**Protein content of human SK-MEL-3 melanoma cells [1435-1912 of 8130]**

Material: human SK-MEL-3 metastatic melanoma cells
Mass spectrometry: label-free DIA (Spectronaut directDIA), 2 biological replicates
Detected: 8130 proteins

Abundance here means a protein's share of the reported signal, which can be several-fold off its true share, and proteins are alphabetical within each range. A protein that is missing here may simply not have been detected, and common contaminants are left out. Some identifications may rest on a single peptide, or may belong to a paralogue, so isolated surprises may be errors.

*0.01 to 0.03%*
gene_name	name
ABCB7	Iron-sulfur clusters transporter ABCB7, mitochondrial
ABCD3	ATP-binding cassette sub-family D member 3
ABHD12	Lysophosphatidylserine lipase ABHD12
ACAD8	Isobutyryl-CoA dehydrogenase, mitochondrial
ACBD3	Golgi resident protein GCP60
ACOT1	Acyl-coenzyme A thioesterase 1
ACOT13	Acyl-coenzyme A thioesterase 13
ACSL4	Long-chain-fatty-acid--CoA ligase 4
ACSS2	Acetyl-coenzyme A synthetase, cytoplasmic
ADGRF3	Adhesion G-protein coupled receptor F3
AFG3L2	Mitochondrial inner membrane m-AAA protease component AFG3L2
AGTRAP	Type-1 angiotensin II receptor-associated protein
AKAP9	A-kinase anchor protein 9
ALAD	Delta-aminolevulinic acid dehydratase
ALG11	GDP-Man:Man(3)GlcNAc(2)-PP-Dol alpha-1,2-mannosyltransferase
ANKFY1	Rabankyrin-5
ANXA7	Annexin A7
AP1M1	AP-1 complex subunit mu-1
AP2A2	AP-2 complex subunit alpha-2
AP3D1	AP-3 complex subunit delta-1
AP3S1	AP-3 complex subunit sigma-1
ARF5	ADP-ribosylation factor 5
ARHGEF1	Rho guanine nucleotide exchange factor 1
ARL1	ADP-ribosylation factor-like protein 1
ARMC10	Armadillo repeat-containing protein 10
ARMCX3	Armadillo repeat-containing X-linked protein 3
ARPP19	cAMP-regulated phosphoprotein 19
ASB6	Ankyrin repeat and SOCS box protein 6
ATP5IF1	ATPase inhibitor, mitochondrial
ATP6V1D	V-type proton ATPase subunit D
BAG3	BAG family molecular chaperone regulator 3
BCAS2	Pre-mRNA-splicing factor SPF27
BDH1	D-beta-hydroxybutyrate dehydrogenase, mitochondrial
BET1	BET1 homolog
BLM	RecQ-like DNA helicase BLM
BLMH	Bleomycin hydrolase
BZW1	eIF5-mimic protein 2
C11orf68	UPF0696 protein C11orf68
C11orf98	Uncharacterized protein C11orf98
CAPNS1	Calpain small subunit 1
CASP1	Caspase-1
CAT	Catalase
CBFB	Core-binding factor subunit beta
CCDC43	Coiled-coil domain-containing protein 43
CCDC47	PAT complex subunit CCDC47
CCDC50	Coiled-coil domain-containing protein 50
CD55	Complement decay-accelerating factor
CD70	CD70 antigen
CEBPZ	CCAAT/enhancer-binding protein zeta
CERT1	Ceramide transfer protein
CFL2	Cofilin-2
CHPF	Chondroitin sulfate synthase 2
CIRBP	Cold-inducible RNA-binding protein
CISD2	CDGSH iron-sulfur domain-containing protein 2
CKAP5	Cytoskeleton-associated protein 5
CMAS	N-acylneuraminate cytidylyltransferase
CMC1	COX assembly mitochondrial protein homolog
CMTM3	CKLF-like MARVEL transmembrane domain-containing protein 3
COPS5	COP9 signalosome complex subunit 5
COPS6	COP9 signalosome complex subunit 6
COX7C	Cytochrome c oxidase subunit 7C, mitochondrial
CPNE3	Copine-3
CPPED1	Serine/threonine-protein phosphatase CPPED1
CPVL	Probable serine carboxypeptidase CPVL
CRK	Adapter molecule crk
CSK	Tyrosine-protein kinase CSK
CSRP1	Cysteine and glycine-rich protein 1
CSTF2	Cleavage stimulation factor subunit 2
CSTF2T	Cleavage stimulation factor subunit 2 tau variant
CTBP1	C-terminal-binding protein 1
CTNND1	Catenin delta-1
CYFIP1	Cytoplasmic FMR1-interacting protein 1
DARS2	Aspartate--tRNA ligase, mitochondrial
DCTN1	Dynactin subunit 1
DCTN3	Dynactin subunit 3
DCUN1D1	DCN1-like protein 1
DDX21	Nucleolar RNA helicase 2
DDX23	Probable ATP-dependent RNA helicase DDX23
DDX43	Probable ATP-dependent RNA helicase DDX43
DDX56	Probable ATP-dependent RNA helicase DDX56
DERL1	Derlin-1
DHRS7	Dehydrogenase/reductase SDR family member 7
DLG1	Disks large homolog 1
DNAJA1	DnaJ homolog subfamily A member 1
DNAJB6	DnaJ homolog subfamily B member 6
DNAJC11	DnaJ homolog subfamily C member 11
DNAJC3	DnaJ homolog subfamily C member 3
DPY30	Protein dpy-30 homolog
DPYSL3	Dihydropyrimidinase-related protein 3
DYNC1LI1	Cytoplasmic dynein 1 light intermediate chain 1
ECHDC1	Ethylmalonyl-CoA decarboxylase
ECI1	Enoyl-CoA delta isomerase 1, mitochondrial
ECM1	Extracellular matrix protein 1
EHD1	EH domain-containing protein 1
EIF3J	Eukaryotic translation initiation factor 3 subunit J
EMC1	ER membrane protein complex subunit 1
EMG1	Ribosomal RNA small subunit methyltransferase NEP1
ENDOD1	Endonuclease domain-containing 1 protein
FAM98A	Protein FAM98A
FBXO22	F-box only protein 22
FDFT1	Squalene synthase
FDX1	Adrenodoxin, mitochondrial
FKBP7	Peptidyl-prolyl cis-trans isomerase FKBP7
FLOT1	Flotillin-1
FOXK1	Forkhead box protein K1
FTSJ3	pre-rRNA 2'-O-ribose RNA methyltransferase FTSJ3
FUBP3	Far upstream element-binding protein 3
FUCA1	Tissue alpha-L-fucosidase
FYCO1	FYVE and coiled-coil domain-containing protein 1
GADD45GIP1	Large ribosomal subunit protein mL64
GGCT	Gamma-glutamylcyclotransferase
GIPC1	PDZ domain-containing protein GIPC1
GLRX3	Glutaredoxin-3
GM2A	Ganglioside GM2 activator
GMPR	GMP reductase 1
GNA11	Guanine nucleotide-binding protein subunit alpha-11
GOLGA4	Golgin subfamily A member 4
GPS1	COP9 signalosome complex subunit 1
GRPEL1	GrpE protein homolog 1, mitochondrial
GSPT1	Eukaryotic peptide chain release factor GTP-binding subunit ERF3A
GTF2F2	General transcription factor IIF subunit 2
GUK1	Guanylate kinase
H1-10	Histone H1.10
HAGH	Hydroxyacylglutathione hydrolase, mitochondrial
HDAC1	Histone deacetylase 1
HDGFL2	Hepatoma-derived growth factor-related protein 2
HDHD5	Haloacid dehalogenase-like hydrolase domain-containing 5
HMGCL	Hydroxymethylglutaryl-CoA lyase, mitochondrial
HMGN1	Non-histone chromosomal protein HMG-14
HMOX2	Heme oxygenase 2
HNRNPLL	Heterogeneous nuclear ribonucleoprotein L-like
HP1BP3	Heterochromatin protein 1-binding protein 3
HS1BP3	HCLS1-binding protein 3
HSD17B11	Estradiol 17-beta-dehydrogenase 11
HYDIN	Hydrocephalus-inducing protein homolog
IAH1	Isoamyl acetate-hydrolyzing esterase 1 homolog
ICAM1	Intercellular adhesion molecule 1
IGF2BP3	Insulin-like growth factor 2 mRNA-binding protein 3
ILKAP	Integrin-linked kinase-associated serine/threonine phosphatase 2C
IMPA1	Inositol monophosphatase 1
IPO9	Importin-9
IRGQ	Immunity-related GTPase family Q protein
JMJD6	Bifunctional arginine demethylase and lysyl-hydroxylase JMJD6
KPNA1	Importin subunit alpha-5
LAMTOR3	Ragulator complex protein LAMTOR3
LAMTOR5	Ragulator complex protein LAMTOR5
LARP1	La-related protein 1
LRRC37B	Leucine-rich repeat-containing protein 37B
LSM12	Protein LSM12
LSM2	U6 snRNA-associated Sm-like protein LSm2
LUC7L	Putative RNA-binding protein Luc7-like 1
LYPLA2	Acyl-protein thioesterase 2
MAGED2	Melanoma-associated antigen D2
MAOB	Amine oxidase [flavin-containing] B
MAP2K1	Dual specificity mitogen-activated protein kinase kinase 1
MARCKS	Myristoylated alanine-rich C-kinase substrate
MARCKSL1	MARCKS-related protein
MBNL1	Muscleblind-like protein 1
MCM5	DNA replication licensing factor MCM5
MCTS1	Malignant T-cell-amplified sequence 1
MEMO1	Protein MEMO1
MFGE8	Lactadherin
MGME1	Mitochondrial genome maintenance exonuclease 1
MMAB	Corrinoid adenosyltransferase MMAB
MRPL11	Large ribosomal subunit protein uL11m
MRPL13	Large ribosomal subunit protein uL13m
MRPL19	Large ribosomal subunit protein bL19m
MRPL22	Large ribosomal subunit protein uL22m
MRPL23	Large ribosomal subunit protein uL23m
MRPL39	Large ribosomal subunit protein mL39
MRPL46	Large ribosomal subunit protein mL46
MRPS11	Small ribosomal subunit protein uS11m
MRPS26	Small ribosomal subunit protein mS26
MRPS27	Small ribosomal subunit protein mS27
MRPS28	Small ribosomal subunit protein bS1m
MRPS5	Small ribosomal subunit protein uS5m
MT-ND3	NADH-ubiquinone oxidoreductase chain 3
MT-ND6	NADH-ubiquinone oxidoreductase chain 6
MTA2	Metastasis-associated protein MTA2
MTHFS	5-formyltetrahydrofolate cyclo-ligase
MXRA7	Matrix-remodeling-associated protein 7
NAA15	N-alpha-acetyltransferase 15, NatA auxiliary subunit
NAPG	Gamma-soluble NSF attachment protein
NAT10	RNA cytidine acetyltransferase
NCKAP1	Nck-associated protein 1
NDUFB2	NADH dehydrogenase [ubiquinone] 1 beta subcomplex subunit 2, mitochondrial
NDUFB6	NADH dehydrogenase [ubiquinone] 1 beta subcomplex subunit 6
NECAB2	N-terminal EF-hand calcium-binding protein 2
NEFL	Neurofilament light polypeptide
NIPSNAP1	Protein NipSnap homolog 1
NKIRAS1	NF-kappa-B inhibitor-interacting Ras-like protein 1
NME2P1	Putative nucleoside diphosphate kinase
NNMT	Nicotinamide N-methyltransferase
NPC1	NPC intracellular cholesterol transporter 1
NRP2	Neuropilin-2
NUBP2	Cytosolic Fe-S cluster assembly factor NUBP2
NUCB2	Nucleobindin-2
NUDCD2	NudC domain-containing protein 2
NUMA1	Nuclear mitotic apparatus protein 1
NUP155	Nuclear pore complex protein Nup155
NUP98	Nuclear pore complex protein Nup98-Nup96
OSBP	Oxysterol-binding protein 1
P3H1	Prolyl 3-hydroxylase 1
PAIP1	Polyadenylate-binding protein-interacting protein 1
PAN2	PAN2-PAN3 deadenylation complex catalytic subunit PAN2
PBDC1	Protein PBDC1
PCYT1A	Choline-phosphate cytidylyltransferase A
PDCD5	Programmed cell death protein 5
PDXK	Pyridoxal kinase
PFDN1	Prefoldin subunit 1
PGM2	Phosphopentomutase
PHF5A	PHD finger-like domain-containing protein 5A
PITPNA	Phosphatidylinositol transfer protein alpha isoform
PITPNB	Phosphatidylinositol transfer protein beta isoform
PLOD1	Procollagen-lysine,2-oxoglutarate 5-dioxygenase 1
PMM2	Phosphomannomutase 2
PNPO	Pyridoxine-5'-phosphate oxidase
POLR1B	DNA-directed RNA polymerase I subunit RPA2
PPA1	Inorganic pyrophosphatase
PPM1B	Protein phosphatase 1B
PPME1	Protein phosphatase methylesterase 1
PPP1CC	Serine/threonine-protein phosphatase PP1-gamma catalytic subunit
PRKACA	cAMP-dependent protein kinase catalytic subunit alpha
PRKAR2A	cAMP-dependent protein kinase type II-alpha regulatory subunit
PRPS1	Ribose-phosphate pyrophosphokinase 1
PRPS2	Ribose-phosphate pyrophosphokinase 2
PRUNE1	Exopolyphosphatase PRUNE1
PSMD4	26S proteasome non-ATPase regulatory subunit 4
PTCD3	Small ribosomal subunit protein mS39
PTPA	Serine/threonine-protein phosphatase 2A activator
PTPN23	Tyrosine-protein phosphatase non-receptor type 23
PWP2	Periodic tryptophan protein 2 homolog
PYGL	Glycogen phosphorylase, liver form
RAB18	Ras-related protein Rab-18
RAB27A	Ras-related protein Rab-27A
RAB27B	Ras-related protein Rab-27B
RAB5B	Ras-related protein Rab-5B
RAD50	DNA repair protein RAD50
RAD51	DNA repair protein RAD51 homolog 1
RAI1	Retinoic acid-induced protein 1
RANBP2	E3 SUMO-protein ligase RanBP2
RBM25	RNA-binding protein 25
RCC1L	RCC1-like G exchanging factor-like protein
RER1	Protein RER1
RPA2	Replication protein A 32 kDa subunit
RPA3	Replication protein A 14 kDa subunit
RPE	Ribulose-phosphate 3-epimerase
RPF2	Ribosome production factor 2 homolog
RRAGA	Ras-related GTP-binding protein A
RRAGC	Ras-related GTP-binding protein C
RRP1	Ribosomal RNA processing protein 1 homolog A
RRP1B	Ribosomal RNA processing protein 1 homolog B
RRP9	U3 small nucleolar RNA-interacting protein 2
SAE1	SUMO-activating enzyme subunit 1
SAP18	Histone deacetylase complex subunit SAP18
SCP2	Sterol carrier protein 2
SEC24C	Protein transport protein Sec24C
SEPTIN10	Septin-10
SEPTIN11	Septin-11
SEPTIN8	Septin-8
SF3A1	Splicing factor 3A subunit 1
SH3GL1	Endophilin-A2
SH3KBP1	SH3 domain-containing kinase-binding protein 1
SLC12A9	Solute carrier family 12 member 9
SLC25A20	Mitochondrial carnitine/acylcarnitine carrier protein
SLC35A4	SLC35A4 upstream open reading frame protein
SLC4A2	Anion exchange protein 2
SMAP	Small acidic protein
SNRNP40	U5 small nuclear ribonucleoprotein 40 kDa protein
SNRPC	U1 small nuclear ribonucleoprotein C
SNRPD1	Small nuclear ribonucleoprotein Sm D1
SNX8	Sorting nexin-8
SNX9	Sorting nexin-9
SORT1	Sortilin
SP100	Nuclear autoantigen Sp-100
SPG21	Maspardin
SRXN1	Sulfiredoxin-1
STARD3NL	STARD3 N-terminal-like protein
STAT2	Signal transducer and activator of transcription 2
STK10	Serine/threonine-protein kinase 10
STX12	Syntaxin-12
STX3	Syntaxin-3
STX6	Syntaxin-6
SUMO2	Small ubiquitin-related modifier 2
SUPT6H	Transcription elongation factor SPT6
TACC1	Transforming acidic coiled-coil-containing protein 1
TANGO2	Transport and Golgi organization protein 2 homolog
TAP1	Antigen peptide transporter 1
TAP2	Antigen peptide transporter 2
TARS2	Threonine--tRNA ligase, mitochondrial
TAX1BP1	Tax1-binding protein 1
TCOF1	Treacle protein
TECR	Very-long-chain enoyl-CoA reductase
TFAM	Transcription factor A, mitochondrial
TIAL1	Nucleolysin TIAR
TIMM9	Mitochondrial import inner membrane translocase subunit Tim9
TIMP3	Metalloproteinase inhibitor 3
TMEM106B	Transmembrane protein 106B
TMEM167A	Protein kish-A
TMEM43	Transmembrane protein 43
TNPO3	Transportin-3
TOMM7	Mitochondrial import receptor subunit TOM7 homolog
TOMM70	Mitochondrial import receptor subunit TOM70
TPP2	Tripeptidyl-peptidase 2
TRA2A	Transformer-2 protein homolog alpha
TRAPPC3	Trafficking protein particle complex subunit 3
TRMT10C	tRNA methyltransferase 10 homolog C
TTC1	Tetratricopeptide repeat protein 1
TUBG1	Tubulin gamma-1 chain
TWF2	Twinfilin-2
UAP1L1	UDP-N-acetylhexosamine pyrophosphorylase-like protein 1
UBA3	NEDD8-activating enzyme E1 catalytic subunit
UBAP2L	Ubiquitin-associated protein 2-like
UBE2D2	Ubiquitin-conjugating enzyme E2 D2
UBFD1	Ubiquitin domain-containing protein UBFD1
UBL4A	Ubiquitin-like protein 4A
UBR4	E3 ubiquitin-protein ligase UBR4
UBXN1	UBX domain-containing protein 1
UCHL5	Ubiquitin carboxyl-terminal hydrolase isozyme L5
UGP2	UTP--glucose-1-phosphate uridylyltransferase
UQCC2	Ubiquinol-cytochrome c reductase complex assembly factor 2
UROD	Uroporphyrinogen decarboxylase
USP39	Ubiquitin carboxyl-terminal hydrolase 39
VAMP5	Vesicle-associated membrane protein 5
VCL	Vinculin
VKORC1L1	Vitamin K epoxide reductase complex subunit 1-like protein 1
VPS16	Vacuolar protein sorting-associated protein 16 homolog
VTA1	Vacuolar protein sorting-associated protein VTA1 homolog
WASL	Actin nucleation-promoting factor WASL
WBP11	WW domain-binding protein 11
WBP2	WW domain-binding protein 2
WDR82	WD repeat-containing protein 82
XPOT	Exportin-T
YKT6	Synaptobrevin homolog YKT6
YTHDF3	YTH domain-containing family protein 3
ZNF326	DBIRD complex subunit ZNF326
ZRANB2	Zinc finger Ran-binding domain-containing protein 2
ZYX	Zyxin

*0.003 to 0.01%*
gene	name
AAMDC	Mth938 domain-containing protein
ABCF1	ATP-binding cassette sub-family F member 1
ACP5	Tartrate-resistant acid phosphatase type 5
ADI1	Acireductone dioxygenase
ADPRS	ADP-ribosylhydrolase ARH3
ALG5	Dolichyl-phosphate beta-glucosyltransferase
AMPD2	AMP deaminase 2
AP1G1	AP-1 complex subunit gamma-1
ARFIP1	Arfaptin-1
ASNS	Asparagine synthetase [glutamine-hydrolyzing]
ASPH	Aspartyl/asparaginyl beta-hydroxylase
ATG3	Ubiquitin-like-conjugating enzyme ATG3
ATRAID	All-trans retinoic acid-induced differentiation factor
AURKAIP1	Small ribosomal subunit protein mS38
BAX	Apoptosis regulator BAX
BCCIP	BRCA2 and CDKN1A-interacting protein
BUD31	Protein BUD31 homolog
C4A/C4B	Complement C4-A
CCDC51	Mitochondrial potassium channel
CDIPT	CDP-diacylglycerol--inositol 3-phosphatidyltransferase
CDKN1C	Cyclin-dependent kinase inhibitor 1C
CHCHD4	Mitochondrial intermembrane space import and assembly protein 40
CHID1	Chitinase domain-containing protein 1
CHLSN	Protein cholesin
CLPTM1	Putative lipid scramblase CLPTM1
CLUH	Clustered mitochondria protein homolog
COPS3	COP9 signalosome complex subunit 3
CTNNA1	Catenin alpha-1
CUL1	Cullin-1
CYRIB	CYFIP-related Rac1 interactor B
DAB2	Disabled homolog 2
DCTPP1	dCTP pyrophosphatase 1
DCXR	L-xylulose reductase
DDX46	Probable ATP-dependent RNA helicase DDX46
DFFA	DNA fragmentation factor subunit alpha
DIABLO	Diablo IAP-binding mitochondrial protein
DKC1	H/ACA ribonucleoprotein complex subunit DKC1
DNAJC19	Mitochondrial import inner membrane translocase subunit TIM14
EHHADH	Peroxisomal bifunctional enzyme
EIF2B4	Translation initiation factor eIF2B subunit delta
ESF1	ESF1 homolog
FAM120A	Constitutive coactivator of PPAR-gamma-like protein 1
FAM98B	Protein FAM98B
FBXL17	F-box/LRR-repeat protein 17
FIP1L1	Pre-mRNA 3'-end-processing factor FIP1
FNTA	Protein farnesyltransferase/geranylgeranyltransferase type-1 subunit alpha
FUCA2	Plasma alpha-L-fucosidase
GAPVD1	GTPase-activating protein and VPS9 domain-containing protein 1
GCLM	Glutamate--cysteine ligase regulatory subunit
GMDS	GDP-mannose 4,6 dehydratase
GNA13	Guanine nucleotide-binding protein subunit alpha-13
GOLT1B	Vesicle transport protein GOT1B
GRWD1	Glutamate-rich WD repeat-containing protein 1
GYG1	Glycogenin-1
HARS2	Histidine--tRNA ligase, mitochondrial
HIBCH	3-hydroxyisobutyryl-CoA hydrolase, mitochondrial
HLA-DRA	HLA class II histocompatibility antigen, DR alpha chain
HMBS	Porphobilinogen deaminase
HSP90AA4P	Putative heat shock protein HSP 90-alpha A4
HTATSF1	17S U2 SnRNP complex component HTATSF1
HTRA2	Serine protease HTRA2, mitochondrial
IFIT3	Interferon-induced protein with tetratricopeptide repeats 3
ITM2C	Integral membrane protein 2C
ITPRID1	Protein ITPRID1
IWS1	Protein IWS1 homolog
KHDRBS3	KH domain-containing, RNA-binding, signal transduction-associated protein 3
KIF1C	Kinesin-like protein KIF1C
LAMC1	Laminin subunit gamma-1
LPP	Lipoma-preferred partner
LYPLAL1	Lysophospholipase-like protein 1
MAP1LC3B2/MAP1LC3B	Microtubule-associated protein 1 light chain 3 beta 2
MLPH	Melanophilin
MOB1B/MOB1A	MOB kinase activator 1B
MPDU1	Mannose-P-dolichol utilization defect 1 protein
MRPL18	Large ribosomal subunit protein uL18m
MRPL21	Large ribosomal subunit protein bL21m
MRPL24	Large ribosomal subunit protein uL24m
MRPL37	Large ribosomal subunit protein mL37
MRPL45	Large ribosomal subunit protein mL45
MRPL53	Large ribosomal subunit protein mL53
MRPS18B	Small ribosomal subunit protein mS40
NAE1	NEDD8-activating enzyme E1 regulatory subunit
NCBP1	Nuclear cap-binding protein subunit 1
NDUFA11	NADH dehydrogenase [ubiquinone] 1 alpha subcomplex subunit 11
NDUFA7	NADH dehydrogenase [ubiquinone] 1 alpha subcomplex subunit 7
NDUFC2	NADH dehydrogenase [ubiquinone] 1 subunit C2
NDUFS6	NADH dehydrogenase [ubiquinone] iron-sulfur protein 6, mitochondrial
NOC2L	Nucleolar complex protein 2 homolog
NPAS2	Neuronal PAS domain-containing protein 2
NSA2	Ribosome biogenesis protein NSA2 homolog
NT5DC3	5'-nucleotidase domain-containing protein 3
NUCB1	Nucleobindin-1
NUDCD3	NudC domain-containing protein 3
NUFIP2	FMR1-interacting protein NUFIP2
PDE12	2',5'-phosphodiesterase 12
PDIA5	Protein disulfide-isomerase A5
PELP1	Proline-, glutamic acid- and leucine-rich protein 1
PMVK	Phosphomevalonate kinase
POGLUT3	Protein O-glucosyltransferase 3
POLR2F	DNA-directed RNA polymerases I, II, and III subunit RPABC2
POP5	Ribonuclease P/MRP protein subunit POP5
PPIH	Peptidyl-prolyl cis-trans isomerase H
PPIL1	Peptidyl-prolyl cis-trans isomerase-like 1
PPM1F	Protein phosphatase 1F
PRPF40A	Pre-mRNA-processing factor 40 homolog A
PRRC2C	Protein PRRC2C
PYCARD	Apoptosis-associated speck-like protein containing a CARD
RAB38	Ras-related protein Rab-38
RAB3GAP2	Rab3 GTPase-activating protein non-catalytic subunit
RALA	Ras-related protein Ral-A
RAVER1	Ribonucleoprotein PTB-binding 1
RBM10	RNA-binding protein 10
RBMS1	RNA-binding motif, single-stranded-interacting protein 1
RIC8B	Chaperone Ric-8B
RTCA	RNA 3'-terminal phosphate cyclase
RUFY1	RUN and FYVE domain-containing protein 1
SF3B4	Splicing factor 3B subunit 4
SLC25A12	Electrogenic aspartate/glutamate antiporter SLC25A12, mitochondrial
SLC35F6	Solute carrier family 35 member F6
SLFN5	Schlafen family member 5
SSR3	Translocon-associated protein subunit gamma
STRBP	Spermatid perinuclear RNA-binding protein
SUPT5H	Transcription elongation factor SPT5
SYNGR2	Synaptogyrin-2
TEX264	Testis-expressed protein 264
THOC3	THO complex subunit 3
TIMM8A	Mitochondrial import inner membrane translocase subunit Tim8 A
TIPRL	TIP41-like protein
TM9SF3	Transmembrane 9 superfamily member 3
TMEM41B	Transmembrane protein 41B
TMX4	Thioredoxin-related transmembrane protein 4
TNFRSF10B	Tumor necrosis factor receptor superfamily member 10B
TPMT	Thiopurine S-methyltransferase
UBTF	Nucleolar transcription factor 1
UMPS	Uridine 5'-monophosphate synthase
UQCRQ	Cytochrome b-c1 complex subunit 8
VMA21	Vacuolar ATPase assembly integral membrane protein VMA21
WDR36	WD repeat-containing protein 36
YBX3	Y-box-binding protein 3
ZNF622	Cytoplasmic 60S subunit biogenesis factor ZNF622